== MYO5A, Myosin VA, Sus scrofa [A0A287B0R6] ==

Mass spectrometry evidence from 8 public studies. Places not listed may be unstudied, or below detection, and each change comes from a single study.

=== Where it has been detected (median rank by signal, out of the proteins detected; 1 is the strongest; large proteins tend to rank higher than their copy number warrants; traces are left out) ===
caudate nucleus  rank 290 of 5100 (1 study)
cerebral cortex  rank 470 of 4600 (1 study)
anterior pituitary cells  rank 1200 of 6400 (1 study)
pituitary gland  rank 1500 of 6400 (1 study)
granulosa cells  rank 1600 of 4300 (1 study)
pancreatic ductal organoids  rank 2400 of 8300 (1 study)
cecum  rank 1600 of 3500 (1 study)
duodenum  rank 1700 of 3500 (1 study)
proximal colon  rank 1900 of 3500 (1 study)
distal colon  rank 1800 of 3200 (1 study)
pancreas  rank 2700 of 6900 (1 study)
left atrium  rank 2300 of 5200 (1 study)
stomach pylorus  rank 1900 of 3000 (1 study)
right ventricle  rank 3100 of 5000 (1 study)

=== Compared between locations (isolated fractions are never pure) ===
left atrium vs left ventricle — heart tissue biopsies of pigs — 4.8× higher (n=3)